# Tcerg1 Transcription elongation regulator 1 in Rattus norvegicus [D3ZTL0]

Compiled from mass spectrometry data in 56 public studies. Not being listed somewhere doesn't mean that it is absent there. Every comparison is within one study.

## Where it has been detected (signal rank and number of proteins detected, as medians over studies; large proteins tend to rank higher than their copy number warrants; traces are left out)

R28 cells	no. 260 of 4200 (1 study)
heart primordium	no. 590 of 7200 (1 study)
primitive heart tube	no. 750 of 7100 (1 study)
INS-1 cells	no. 700 of 5000 (1 study)
bone marrow mesenchymal stromal cells	no. 950 of 7300 (1 study)
INS-1E cells	no. 1000 of 6300 (2 studies, 850 to 1200)
thymus	no. 810 of 3800 (1 study)
cortical neurons	no. 940 of 3300 (2 studies, 740 to 1200)
RCS cells	no. 970 of 3400 (1 study)
oligodendrocyte precursor cells	no. 1000 of 3400 (1 study)
neurointermediate lobe of pituitary	no. 1500 of 7400 (2 studies, 1300 to 1700)
frontal cortex	no. 1400 of 5800 (2 studies, 910 to 2000)
NR8383 cells	no. 1500 of 6000 (1 study)
cardiomyocyte-neuron co-culture	no. 970 of 2500 (1 study)
cultured neuronal cells	no. 1600 of 6300 (1 study)
cardiomyocytes	no. 1400 of 4700 (2 studies, 840 to 2000)
lung	no. 1800 of 7600 (2 studies, 1500 to 2100)
testis	no. 1500 of 4400 (2 studies, 1300 to 1800)
atrial cardiomyocytes	no. 1500 of 4400 (1 study)
astrocytes	no. 1500 of 3700 (1 study)
spermatids	no. 1700 of 4200 (1 study)
prostate	no. 1700 of 3900 (1 study)
PC12 cells	no. 1700 of 3700 (2 studies, 1500 to 1900)
hippocampus	no. 2000 of 5200 (6 studies, 1600 to 3300)
spinal cord	no. 2300 of 6700 (2 studies, 1100 to 3600)
medial prefrontal cortex	no. 1900 of 4500 (1 study)
spermatocytes	no. 2000 of 4300 (1 study)
kidney	no. 2600 of 7300 (3 studies, 1700 to 2900)
cerebellum molecular layer	no. 2300 of 5100 (1 study)
liver	no. 2100 of 3900 (6 studies, 1200 to 2600)
heart	no. 2400 of 5400 (4 studies, 1700 to 3200)
Sertoli cells	no. 2200 of 4400 (1 study)
submandibular gland	no. 2300 of 4700 (1 study)
glomerulus	no. 2700 of 6200 (1 study)
right atrium	no. 2700 of 5700 (1 study)
left atrium	no. 2600 of 5600 (1 study)
left ventricle	no. 2600 of 5400 (1 study)
nucleus accumbens	no. 2800 of 5900 (2 studies, 1700 to 3800)
right ventricle	no. 2700 of 5300 (1 study)
medial amygdala	no. 2500 of 4500 (1 study)
kidney tubules	no. 3100 of 5900 (1 study)
heart left ventricle	no. 2600 of 3900 (1 study)
cerebellar white matter	no. 3000 of 4900 (1 study)

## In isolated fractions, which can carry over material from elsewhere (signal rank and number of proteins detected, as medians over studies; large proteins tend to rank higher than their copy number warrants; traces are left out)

forebrain, nucleus	no. 170 of 850 (1 study)
INS-1E cells, membranes	no. 610 of 9300 (1 study)
INS-1E cells, nucleus	no. 870 of 9300 (1 study)
L6 myoblasts, membranes	no. 1500 of 6200 (1 study)
frontal cortex, synaptosomes	no. 1800 of 6700 (1 study)

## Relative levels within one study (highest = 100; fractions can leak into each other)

testis 100, lung 71, kidney 46, skeletal muscle 44
fractions of INS-1E cells: membranes 100, nucleus 99, whole 46, cytoplasm 9

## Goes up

3 days of differentiation vs undifferentiated myoblasts, in membrane-enriched fraction of rat L6 myoblast cell line differentiated into myotubes: 1.3× (n=3)

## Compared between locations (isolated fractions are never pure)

cytoplasm vs total lysate, in Rattus norvegicus INS-1E cells: 6.5× lower (n=3)
membrane fraction vs total lysate, in Rattus norvegicus INS-1E cells: 1.7× higher (n=3)
nucleus vs total lysate, in Rattus norvegicus INS-1E cells: 2× higher (n=3)
testis vs kidney, in Rattus norvegicus: 2.2× higher (n=4)